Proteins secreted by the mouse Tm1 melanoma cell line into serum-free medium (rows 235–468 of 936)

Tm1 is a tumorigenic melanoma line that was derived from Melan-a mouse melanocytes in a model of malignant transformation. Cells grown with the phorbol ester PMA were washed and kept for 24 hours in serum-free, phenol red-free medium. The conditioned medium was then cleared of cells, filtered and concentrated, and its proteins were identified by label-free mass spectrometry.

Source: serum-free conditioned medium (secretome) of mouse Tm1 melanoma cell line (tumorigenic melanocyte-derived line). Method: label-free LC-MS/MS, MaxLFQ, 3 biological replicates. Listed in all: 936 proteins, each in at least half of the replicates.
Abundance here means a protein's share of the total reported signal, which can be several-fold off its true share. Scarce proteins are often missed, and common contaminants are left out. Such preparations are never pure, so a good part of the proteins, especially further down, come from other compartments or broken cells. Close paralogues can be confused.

Ube2n: 0.059%, usual location: nucleus and cytoplasm; Rps12: 0.058%, usual location: nucleus and nucleolus; Atic: 0.058%, usual location: cytoplasm and cytosol; Psma2: 0.058%, usual location: cytoplasm and nucleus; Lmnb1: 0.058%, usual location: nucleus; Asl: 0.056%; Serpinh1: 0.055%, usual location: endoplasmic reticulum; Rack1: 0.055%, usual location: cell membrane and cytoplasm; Rars1: 0.054%, usual location: cytoplasm and cytosol; Tars1: 0.054%, usual location: cytoplasm; Matn2: 0.054%, usual location: secreted.
Rps8: 0.054%, usual location: cytoplasm and membrane; Actr2: 0.054%, usual location: cytoplasm and cytoskeleton; Hnrnpa3: 0.054%, usual location: nucleus; Cct3: 0.054%, usual location: cytoplasm; Nudc: 0.053%, usual location: cytoplasm and cytoskeleton; Fth1: 0.053%, usual location: cytoplasm and cytoplasmic vesicle; Cand1: 0.052%, usual location: cytoplasm and nucleus; Fdps: 0.052%, usual location: cytoplasm; Nsfl1c: 0.052%, usual location: nucleus and Golgi; Rpl18: 0.05%, usual location: cytoplasm and cytosol; Ctsa: 0.05%, usual location: lysosome.
Rpl12: 0.05%, usual location: cytoplasm; Plod3: 0.05%, usual location: rough endoplasmic reticulum and endoplasmic reticulum; Qsox1: 0.05%, usual location: Golgi and secreted; Ppic: 0.049%, usual location: cytoplasm; Plin3: 0.049%, usual location: lipid droplet and endosome membrane; Hnrnpc: 0.049%, usual location: nucleus; Glrx3: 0.049%, usual location: cytoplasm and cytosol; Cct2: 0.049%, usual location: cytoplasm; Cycs: 0.048%, usual location: mitochondrion; Mfge8: 0.048%, usual location: membrane and secreted; Met: 0.048%, usual location: membrane.
Srsf1: 0.048%, usual location: cytoplasm and nucleus; Cd44: 0.048%, usual location: cell membrane and cell projection; Psmb1: 0.048%, usual location: cytoplasm and nucleus; Cct5: 0.047%, usual location: cytoplasm and cytoskeleton; Gdi1: 0.047%, usual location: cytoplasm and Golgi; Gsta4: 0.047%, usual location: cytoplasm; Lamp2: 0.047%, usual location: lysosome and endosome membrane; Cd81: 0.047%, usual location: cell membrane and basolateral cell membrane; Iqgap1: 0.046%, usual location: cell membrane and nucleus; Mgat5: 0.046%, usual location: Golgi and perikaryon; Oat: 0.046%, usual location: mitochondrion.
Neo1: 0.046%, usual location: cell membrane; Cct6a: 0.046%, usual location: cytoplasm; Rpl7a: 0.046%, usual location: cytoplasm; Pdia6: 0.045%, usual location: endoplasmic reticulum and cell membrane; Sfpq: 0.045%, usual location: nucleus and cytoplasm; Hdgf: 0.045%, usual location: nucleus and cytoplasm; Septin7: 0.045%, usual location: cytoplasm and chromosome; Tpm4: 0.044%, usual location: cytoplasm and cytoskeleton; Ppid: 0.044%, usual location: cytoplasm and nucleus; Adsl: 0.044%; Ak2: 0.044%, usual location: mitochondrion.
Idh1: 0.044%, usual location: cytoplasm and cytosol; Naca: 0.043%, usual location: cytoplasm and nucleus; Rpl14: 0.043%, usual location: cytoplasm; Iap: 0.043%; Arpc1b: 0.042%, usual location: cytoplasm and cytoskeleton; G3bp1: 0.042%, usual location: cytoplasm and cytosol; Bmp1: 0.042%, usual location: Golgi and secreted; Blvrb: 0.042%, usual location: cytoplasm; Atp6v1b2: 0.041%, usual location: apical cell membrane and melanosome; Syncrip: 0.041%, usual location: nucleus and nucleoplasm; Cant1: 0.041%, usual location: endoplasmic reticulum and Golgi.
Sars1: 0.041%, usual location: cytoplasm and nucleus; Ctsl: 0.04%, usual location: lysosome and apical cell membrane; Psmb6: 0.04%, usual location: cytoplasm and nucleus; Myl12b/Myl9: 0.04%; Atp5f1b: 0.04%, usual location: mitochondrion; Azgp1: 0.039%, usual location: secreted; Rps2: 0.039%, usual location: cytoplasm and nucleus; Capza2: 0.039%; Rpl22: 0.039%, usual location: cytoplasm; Immt: 0.038%, usual location: mitochondrion; Sparcl1: 0.038%, usual location: secreted and extracellular space.
Rps9: 0.038%, usual location: cytoplasm and nucleus; Mtap: 0.038%, usual location: cytoplasm and nucleus; Hnrnpu: 0.038%, usual location: nucleus and chromosome; Ola1: 0.038%, usual location: cytoplasm and nucleus; Mcam: 0.038%, usual location: membrane; Hnrnpd: 0.038%, usual location: nucleus and cytoplasm; Rbbp4: 0.038%, usual location: nucleus and chromosome; Psma5: 0.038%, usual location: cytoplasm and nucleus; Dstn: 0.037%; Rbm3: 0.037%, usual location: nucleus and cytoplasm; Csrp1: 0.037%, usual location: nucleus.
H1-4: 0.037%, usual location: nucleus and chromosome; Ptms: 0.037%; Coro1c: 0.037%, usual location: cell membrane and cell projection; Rps3a: 0.037%, usual location: cytoplasm and nucleus; Pros1: 0.036%, usual location: secreted; Septin9: 0.036%, usual location: cytoplasm and cytoskeleton; C1ra/C1rb: 0.036%, usual location: secreted and cell surface; Pls3: 0.036%, usual location: cytoplasm; Aldoc: 0.036%; Xpnpep1: 0.036%, usual location: cytoplasm and cytosol; Septin2: 0.036%, usual location: cytoplasm and cytoskeleton.
Lama4: 0.035%, usual location: secreted and extracellular space; Sf3b3: 0.035%, usual location: nucleus; Arpc3: 0.035%, usual location: cytoplasm and cytoskeleton; Arf1/Arf3/Arf2: 0.035%, usual location: Golgi and synapse; Cacybp: 0.035%, usual location: nucleus and cytoplasm; Anp32a: 0.035%, usual location: nucleus and cytoplasm; Rexo2: 0.034%, usual location: mitochondrion and cytoplasm; Ncam1: 0.034%, usual location: cell membrane; Psph: 0.034%, usual location: cytoplasm and cytosol; Npepps: 0.033%, usual location: cytoplasm and cytosol; Psmb4: 0.033%, usual location: cytoplasm and nucleus.
Prkcsh: 0.033%, usual location: endoplasmic reticulum; Vars1: 0.033%; Hnrnpf: 0.033%, usual location: nucleus and nucleoplasm; Cct7: 0.032%, usual location: cytoplasm; Psma4: 0.032%, usual location: cytoplasm and nucleus; Pdxk: 0.032%, usual location: cytoplasm and cytosol; Aplp2: 0.032%, usual location: cell membrane and nucleus; Psme1: 0.032%; Sord: 0.032%, usual location: mitochondrion and cell projection; Eif2s1: 0.032%, usual location: cytoplasm and stress granule; Ap2b1: 0.032%, usual location: cell membrane and membrane.
Srsf2: 0.031%, usual location: nucleus and nucleoplasm; Eif3a: 0.031%, usual location: cytoplasm and cytoskeleton; Rtn4: 0.031%, usual location: endoplasmic reticulum and cell membrane; Mapre1: 0.031%, usual location: cytoplasm and cytoskeleton; Psmb2: 0.031%, usual location: cytoplasm and nucleus; Emilin1: 0.03%, usual location: secreted and extracellular space; Rdx: 0.03%, usual location: cell membrane and cytoplasm; Erh: 0.03%, usual location: nucleus; Rps16: 0.03%, usual location: cytoplasm and nucleus; Man2b1: 0.03%, usual location: lysosome; Atp6ap2: 0.03%, usual location: endoplasmic reticulum and lysosome.
Bpnt1: 0.03%; Impa1: 0.03%, usual location: cytoplasm; Eif3b: 0.03%, usual location: cytoplasm and stress granule; Ranbp1: 0.029%; Psmc2: 0.029%, usual location: cytoplasm; Cs: 0.029%, usual location: mitochondrion; Hmgb2: 0.029%, usual location: nucleus and chromosome; Mtpn: 0.029%, usual location: cytoplasm and nucleus; Rps15a: 0.029%, usual location: cytoplasm and nucleus; Rhoa/Rhoc/Rhob: 0.029%, usual location: cell membrane and cytoplasm; Stx7: 0.029%, usual location: early endosome membrane.
Clic1: 0.029%, usual location: nucleus and cytoplasm; Papln: 0.029%, usual location: secreted; Ybx1: 0.029%, usual location: cytoplasm and nucleus; Stx12: 0.028%, usual location: endosome membrane and Golgi; Prelp: 0.028%, usual location: secreted and extracellular space; Akr1b8: 0.028%, usual location: cytoplasm; Gusb: 0.028%, usual location: lysosome and endoplasmic reticulum; Psmb7: 0.028%, usual location: cytoplasm and nucleus; Otub1: 0.028%, usual location: cytoplasm; Cfl2: 0.028%, usual location: nucleus and cytoplasm; Snd1: 0.027%, usual location: cytoplasm and nucleus.
Psmd11: 0.027%; Blvra: 0.027%, usual location: cytoplasm and cytosol; Park7: 0.027%, usual location: cell membrane and cytoplasm; Cstb: 0.027%, usual location: cytoplasm; Hars1: 0.027%, usual location: cytoplasm; Ptma: 0.027%, usual location: nucleus; Psmd1: 0.027%; Gnpda1: 0.027%, usual location: cytoplasm; Ggh: 0.027%, usual location: secreted and extracellular space; Rnaset2b/Rnaset2a: 0.027%, usual location: secreted and lysosome; Marcks: 0.027%, usual location: cell membrane and cytoplasm.
Dars1: 0.026%, usual location: cytoplasm; Loxl3: 0.026%, usual location: secreted and extracellular space; Phgdh: 0.026%; Coro1b: 0.026%, usual location: cytoplasm and cytoskeleton; Eif2s2: 0.026%, usual location: cytoplasm and cytosol; Cmpk1: 0.026%, usual location: nucleus and cytoplasm; Copa: 0.026%, usual location: cytoplasm and Golgi; Cops4: 0.025%, usual location: cytoplasm and nucleus; Septin8: 0.025%, usual location: cytoplasm and cytoskeleton; Arsb: 0.025%, usual location: lysosome and cell surface; Dctn2: 0.025%, usual location: cytoplasm and cytoskeleton.
Cpq: 0.025%, usual location: endoplasmic reticulum and Golgi; Srsf7: 0.025%, usual location: nucleus and cytoplasm; Tmpo: 0.025%, usual location: nucleus and chromosome; Dhx9: 0.025%, usual location: nucleus and nucleoplasm; Nars1: 0.025%, usual location: cytoplasm; Strap: 0.025%, usual location: cytoplasm and nucleus; Eprs1: 0.025%, usual location: cytoplasm and cytosol; Arpc2: 0.024%, usual location: cytoplasm and cytoskeleton; Ptbp1: 0.024%, usual location: nucleus; Eif2s3x/Eif2s3y: 0.024%, usual location: cytoplasm and cytosol; Ddb1: 0.024%, usual location: cytoplasm and nucleus.
Clic4: 0.024%, usual location: cytoplasm and cytoskeleton; Acat2: 0.024%, usual location: cytoplasm and cytosol; Kars1: 0.024%, usual location: cytoplasm and cytosol; Oxct1: 0.023%, usual location: mitochondrion; Snrpd3: 0.023%, usual location: cytoplasm and cytosol; Anxa4: 0.023%, usual location: zymogen granule membrane; Cdc37: 0.023%, usual location: cytoplasm; Eif3c: 0.023%, usual location: cytoplasm; Ahsa1: 0.023%, usual location: cytoplasm and cytosol; Rab11b/Rab11a: 0.023%, usual location: recycling endosome membrane and cytoplasmic vesicle; Cd109: 0.023%, usual location: cell membrane.
Gsr: 0.023%, usual location: mitochondrion and cytoplasm; Rad23b: 0.023%, usual location: nucleus and cytoplasm; Idh2: 0.023%, usual location: mitochondrion; Rpl30: 0.022%, usual location: cytoplasm; Scrn1: 0.022%, usual location: cytoplasm; U2af2: 0.022%, usual location: nucleus; Gns: 0.022%, usual location: lysosome; Aldh2: 0.022%, usual location: mitochondrion; Shmt2: 0.022%, usual location: mitochondrion and cytoplasm; Ssb: 0.022%, usual location: nucleus; Mapk1: 0.022%, usual location: cytoplasm and cytoskeleton.
Psmd6: 0.022%; Nrp2: 0.022%, usual location: membrane; Hexa: 0.022%, usual location: lysosome; Txnrd1: 0.021%, usual location: cytoplasm; Rps13: 0.021%, usual location: cytoplasm and nucleus; Clta: 0.021%, usual location: cytoplasmic vesicle membrane and membrane; Itpa: 0.021%, usual location: cytoplasm; Fh: 0.021%, usual location: mitochondrion and cytoplasm; Dbnl: 0.021%, usual location: cytoplasm and cytoskeleton; Rps4x: 0.021%, usual location: cytoplasm and nucleus; Trim28: 0.021%, usual location: nucleus.
Cct4: 0.021%, usual location: cytoplasm and melanosome; Psmd2: 0.021%; Manf: 0.021%, usual location: secreted and endoplasmic reticulum; Map4: 0.021%, usual location: cytoplasm and cytoskeleton; Rps26: 0.021%, usual location: cytoplasm and cytosol; Eif4b: 0.02%; Rpl4: 0.02%, usual location: cytoplasm; Skp1: 0.02%; Rps6: 0.02%, usual location: cytoplasm and nucleus; Khsrp: 0.02%, usual location: nucleus and cytoplasm; Tpp1: 0.02%, usual location: lysosome and melanosome.
Igf2r: 0.02%, usual location: Golgi and endosome membrane; Blmh: 0.02%, usual location: cytoplasm and cytoplasmic granule; C1s1: 0.02%, usual location: secreted and cell surface.